Title: Actn4 – Alpha-actinin-4, Mus musculus (entries 1 to 212 of 638)

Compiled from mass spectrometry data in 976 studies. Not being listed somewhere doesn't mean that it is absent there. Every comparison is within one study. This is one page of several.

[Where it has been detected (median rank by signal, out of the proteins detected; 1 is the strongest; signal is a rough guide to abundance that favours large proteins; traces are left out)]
- glomeruli; no. 5 of 9700 (1 study)
- mesangial cells; no. 6 of 3500 (1 study)
- activated CD4+ T cells; no. 14 of 4600 (2 studies, 13 to 14)
- kidney glomerulus; no. 20 of 8800 (1 study)
- reprogrammed hepatocytes; no. 16 of 3800 (1 study)
- podocytes; no. 22 of 5500 (2 studies, 2 to 42)
- glomerular endothelial cells; no. 21 of 4000 (1 study)
- B16-F10 cells; no. 29 of 7400 (1 study)
- glomerulus; no. 22 of 4200 (5 studies, 6 to 190)
- NCU10K cells; no. 22 of 3600 (1 study)
- lung fibroblasts; no. 34 of 7100 (1 study)
- muscle satellite cells; no. 22 of 2700 (1 study)
- middle cerebral artery; no. 14 of 1100 (1 study)
- liver sinusoidal endothelial cells; no. 35 of 6500 (1 study)
- alveolar type 2 cells; no. 28 of 3700 (1 study)
- LLC cells; no. 35 of 5500 (1 study)
- pericytes; no. 34 of 5000 (1 study)
- colon (Mus musculus with Citrobacter rodentium); no. 34 of 4700 (1 study)
- submandibular gland; no. 31 of 3900 (1 study)
- small mesenteric artery; no. 17 of 1100 (1 study)
- TtT/GF cells; no. 23 of 2000 (1 study)
- B16 cells; no. 39 of 5600 (1 study)
- E0771 cells; no. 41 of 6000 (1 study)
- intestine; no. 42 of 6000 (4 studies, 21 to 85)
- tenocytes; no. 45 of 6200 (1 study)
- cortical astrocytes; no. 36 of 3900 (2 studies, 30 to 42)
- colon epithelium (Mus musculus with Citrobacter rodentium); no. 48 of 6300 (1 study)
- fibroblasts; no. 48 of 6400 (2 studies, 48 to 49)
- gastruloids; no. 44 of 5000 (1 study)
- liver endothelial cells; no. 40 of 4100 (1 study)
- small intestine; no. 45 of 5200 (3 studies, 40 to 74)
- dendritic cells; no. 16 of 560 (1 study)
- back skin dermis; no. 30 of 1900 (1 study)
- cecum; no. 46 of 4200 (1 study)
- blastocyst; no. 47 of 4200 (5 studies, 22 to 430)
- distal colon; no. 58 of 6000 (1 study)
- sublingual gland; no. 47 of 3900 (1 study)
- LM3 cells; no. 58 of 5800 (1 study)
- proximal colon; no. 59 of 5900 (1 study)
- lymph node fibroblastic reticular cells; no. 41 of 2800 (1 study)
- calvarial osteoblasts; no. 57 of 4800 (1 study)
- ear dermis; no. 37 of 2000 (1 study)
- granulosa cells; no. 48 of 3200 (1 study)
- lung tumor-derived cells; no. 37 of 1800 (1 study)
- cortico-hippocampal neurons; no. 54 of 3800 (1 study)
- intestinal organoids; no. 60 of 4600 (3 studies, 48 to 420)
- cerebral microvessels; no. 43 of 2300 (1 study)
- colonic mucus; no. 35 of 1500 (1 study)
- mammary tumor cells; no. 47 of 2700 (1 study)
- large intestine; no. 78 of 7300 (1 study)
- thoracic aorta; no. 60 of 4400 (2 studies, 54 to 67)
- iKras PDAC cells; no. 66 of 5100 (1 study)
- dorsal root ganglion macrophages; no. 40 of 1900 (1 study)
- hepatocellular carcinoma tumor; no. 31 of 1100 (1 study)
- cochlea; no. 34 of 1300 (1 study)
- ileum; no. 39 of 1600 (3 studies, 28 to 95)
- kidney medullary cells; no. 65 of 4200 (1 study)
- hepatoma cells; no. 93 of 8600 (1 study)
- mini-oocytes; no. 78 of 6000 (1 study)
- lung adenocarcinoma cells; no. 75 of 5500 (1 study)
- preosteoclasts; no. 78 of 5600 (1 study)
- stomach; no. 92 of 7700 (3 studies, 46 to 93)
- cortical thymic epithelial cells; no. 57 of 2900 (1 study)
- posterior presomitic mesoderm; no. 92 of 7400 (1 study)
- osteoclasts; no. 63 of 3400 (1 study)
- back skin; no. 66 of 3600 (1 study)
- NIH-3T3 cells; no. 72 of 4300 (9 studies, middle half 53 to 77)
- cornea (Mus musculus with Homo sapiens); no. 32 of 830 (1 study)
- lymph node T cells; no. 94 of 7000 (1 study)
- abscess interface (Mus musculus with Staphylococcus aureus); no. 54 of 2200 (1 study)
- lung tumor; no. 83 of 5000 (2 studies, 55 to 110)
- Th2 cells; no. 100 of 7200 (2 studies, 53 to 150)
- circle of Willis; no. 75 of 4000 (1 study)
- anterior presomitic mesoderm; no. 100 of 7500 (1 study)
- ovary; no. 100 of 6900 (2 studies, 77 to 120)
- blood basophils; no. 74 of 3700 (1 study)
- epididymal white adipose tissue; no. 85 of 4800 (5 studies, 18 to 290)
- CLU177 cells; no. 79 of 4100 (1 study)
- kidney cortex; no. 52 of 1800 (1 study)
- AML cells; no. 93 of 5600 (1 study)
- colon epithelial cells; no. 87 of 4700 (5 studies, 15 to 160)
- activated splenocytes; no. 93 of 5000 (1 study)
- skin; no. 68 of 2600 (4 studies, 45 to 260)
- natural killer cells; no. 90 of 4600 (1 study)
- somites; no. 120 of 7500 (1 study)
- colon; no. 77 of 3300 (12 studies, middle half 48 to 110)
- MH22a cells; no. 110 of 6300 (1 study)
- diaphragm; no. 110 of 6100 (1 study)
- peritoneal mast cells; no. 94 of 4700 (1 study)
- T-cell blasts; no. 89 of 4100 (1 study)
- alveolar macrophages; no. 89 of 4000 (1 study)
- blood myeloid cells; no. 110 of 6000 (1 study)
- bEnd.3 cells; no. 100 of 5300 (2 studies, 11 to 200)
- superior mesenteric artery; no. 71 of 2400 (1 study)
- forepaw; no. 85 of 3500 (1 study)
- CT26 cells; no. 67 of 2100 (1 study)
- ML-1 cells; no. 120 of 7000 (1 study)
- spleen; no. 120 of 6100 (13 studies, middle half 58 to 280)
- skeletal muscle endothelial cells; no. 43 of 810 (1 study)
- spinal cord stem cell cultures; no. 110 of 4900 (1 study)
- pancreatic cancer organoids; no. 110 of 5100 (1 study)
- lung; no. 110 of 5000 (22 studies, middle half 54 to 160)
- kidney (Mus musculus with Mouse kidney parvovirus); no. 71 of 2100 (1 study)
- cytotoxic T cells; no. 130 of 6600 (5 studies, 100 to 150)
- cornea; no. 50 of 1000 (2 studies, 30 to 71)
- MIN6 cells; no. 120 of 5600 (2 studies, 47 to 200)
- gastric epithelial cells; no. 110 of 4400 (1 study)
- brain endothelial cells; no. 93 of 3100 (7 studies, 5 to 360)
- hematopoietic stem cells; no. 66 of 1500 (3 studies, 66 to 560)
- T cells; no. 120 of 5100 (4 studies, 71 to 310)
- fetal liver HSPCs; no. 100 of 3800 (1 study)
- spleen T cells; no. 99 of 3300 (1 study)
- bone marrow pro/pre-B cells; no. 110 of 4200 (1 study)
- C2C12 myoblasts; no. 73 of 1700 (1 study)
- mIMCD-3 cells; no. 130 of 5100 (2 studies, 46 to 210)
- paw skin; no. 150 of 6900 (2 studies, 130 to 160)
- blood progenitor cells; no. 170 of 8300 (1 study)
- C2C12 cells; no. 140 of 6100 (2 studies, 70 to 220)
- B cells; no. 140 of 6000 (3 studies, 88 to 140)
- embryonic stem cells; no. 130 of 4900 (25 studies, middle half 69 to 290)
- heart endothelial cells; no. 54 of 820 (1 study)
- MutuDC cells; no. 150 of 6400 (1 study)
- nucleus pulposus; no. 120 of 4300 (1 study)
- hippocampal slice culture; no. 81 of 1800 (1 study)
- embryonic fibroblasts; no. 130 of 4700 (25 studies, middle half 42 to 220)
- bone marrow inflammatory monocytes; no. 160 of 6700 (1 study)
- naive CD8+ T cells; no. 140 of 4700 (2 studies, 82 to 190)
- Ba/F3 cells; no. 140 of 4900 (3 studies, 93 to 240)
- jejunum; no. 140 of 4500 (4 studies, 23 to 220)
- skin fibroblasts; no. 150 of 5400 (1 study)
- cortical cultures (Mus musculus with Human alphaherpesvirus 1); no. 130 of 4100 (1 study)
- kidney; no. 140 of 4600 (28 studies, middle half 75 to 250)
- head; no. 160 of 5800 (1 study)
- Hoxb8-derived macrophages; no. 150 of 5100 (2 studies, 150 to 160)
- induced regulatory T cells; no. 130 of 3800 (1 study)
- monocytic MDSCs; no. 93 of 1900 (1 study)
- AML12 cells; no. 130 of 3900 (2 studies, 39 to 230)
- gonadal white adipocytes; no. 190 of 7600 (1 study)
- kidney abscess (Mus musculus with Staphylococcus aureus); no. 100 of 2100 (1 study)
- lung endothelial cells; no. 67 of 900 (1 study)
- lens fiber cells; no. 110 of 2300 (1 study)
- activated B cells; no. 200 of 7800 (2 studies, 98 to 300)
- lacrimal gland; no. 88 of 1500 (1 study)
- full-grown oocytes; no. 130 of 3200 (2 studies, 90 to 170)
- type II pneumocytes; no. 93 of 1600 (1 study)
- bone marrow neutrophils; no. 140 of 3700 (4 studies, 53 to 180)
- naive CD4+ T cells; no. 140 of 3500 (4 studies, 22 to 260)
- neocortex; no. 170 of 5100 (1 study)
- Y1 cells; no. 140 of 3400 (1 study)
- trachea; no. 85 of 1300 (1 study)
- intestinal juice; no. 46 of 360 (1 study)
- forebrain; no. 170 of 4700 (2 studies, 36 to 300)
- peritoneal exudate cells; no. 170 of 4700 (1 study)
- gonadal adipose tissue; no. 200 of 6400 (1 study)
- morula; no. 120 of 2400 (4 studies, 74 to 580)
- bone marrow-derived macrophages; no. 150 of 3600 (13 studies, middle half 60 to 300)
- tail tendon; no. 120 of 2300 (1 study)
- lung neutrophils; no. 160 of 4000 (2 studies, 85 to 230)
- aorta; no. 130 of 2800 (6 studies, 92 to 250)
- hippocampal neurons; no. 220 of 8000 (1 study)
- bone marrow monocytes; no. 160 of 4100 (1 study)
- colon enterocytes; no. 99 of 1500 (1 study)
- embryo head; no. 220 of 7400 (1 study)
- mixed forebrain culture; no. 150 of 3300 (1 study)
- cultured microglia; no. 220 of 7000 (1 study)
- pancreatic cancer cells; no. 220 of 7100 (1 study)
- N9 microglia; no. 210 of 6300 (1 study)
- thymus; no. 230 of 7800 (3 studies, 32 to 500)
- retinal progenitor cells; no. 180 of 4700 (1 study)
- tear fluid; no. 96 of 1300 (2 studies, 54 to 140)
- spermatogonia; no. 210 of 5900 (2 studies, 200 to 210)
- neuroblastoma tumor; no. 240 of 8200 (2 studies, 180 to 300)
- germinal vesicle oocytes; no. 160 of 3800 (2 studies, 120 to 200)
- muscle stem cells; no. 200 of 5900 (2 studies, 160 to 250)
- pancreatic epithelial cells; no. 200 of 5400 (1 study)
- Th17 cells; no. 180 of 4600 (2 studies, 180 to 190)
- colon absorptive progenitor cells; no. 110 of 1600 (1 study)
- spleen B cells; no. 210 of 5900 (2 studies, 160 to 260)
- MPC3 cells; no. 140 of 2500 (1 study)
- CD8+ T cells; no. 220 of 6100 (14 studies, middle half 140 to 310)
- mast cells; no. 230 of 6600 (1 study)
- 8-cell embryo; no. 120 of 1900 (4 studies, 92 to 600)
- colon crypt stem cells; no. 110 of 1600 (1 study)
- forearm bone; no. 230 of 6400 (1 study)
- renal proximal tubule cells; no. 130 of 2000 (1 study)
- CD4+ T cells; no. 220 of 6100 (9 studies, middle half 38 to 280)
- preMegE bone marrow progenitors; no. 190 of 4200 (1 study)
- saliva; no. 160 of 2700 (1 study)
- RAW264.7 cells (Mus musculus with Streptococcus suis); no. 160 of 2800 (1 study)
- intestinal epithelial cells; no. 250 of 7300 (1 study)
- spinal cord macrophages; no. 280 of 8400 (1 study)
- 1-cell embryo; no. 140 of 2000 (2 studies)
- small cell lung cancer cells; no. 230 of 5700 (1 study)
- 4-cell embryo; no. 130 of 1700 (4 studies, 95 to 550)
- myeloid-derived suppressor cells; no. 57 of 340 (1 study)
- prefrontal cortex; no. 230 of 5600 (4 studies, 99 to 1000)
- bone marrow; no. 160 of 2600 (5 studies, 75 to 370)
- 2-cell embryo; no. 140 of 1800 (2 studies, 130 to 140)
- pelvis; no. 250 of 6100 (1 study)
- cerebral cortex; no. 210 of 4400 (16 studies, middle half 180 to 430)
- macrophages; no. 240 of 5500 (2 studies, 200 to 280)
- pulmonary artery smooth muscle cells; no. 150 of 2200 (1 study)
- feces (microbial community with Mus musculus); no. 58 of 310 (3 studies, 31 to 82)
- Hoxb8-FL cells; no. 170 of 2600 (1 study)
- prostate; no. 190 of 3100 (2 studies, 180 to 200)
- ileum (Mus musculus with Schistosoma mansoni); no. 110 of 1100 (1 study)
- preCFU-E bone marrow progenitors; no. 220 of 4400 (1 study)
- skeletal muscle fibers; no. 140 of 1700 (2 studies, 45 to 230)
- metaphase II oocytes; no. 140 of 1600 (1 study)
- IMG microglial cells; no. 300 of 7700 (2 studies, 190 to 410)
- pre-B cells; no. 190 of 3000 (2 studies, 170 to 210)
- pancreatic islets; no. 260 of 5500 (7 studies, 64 to 510)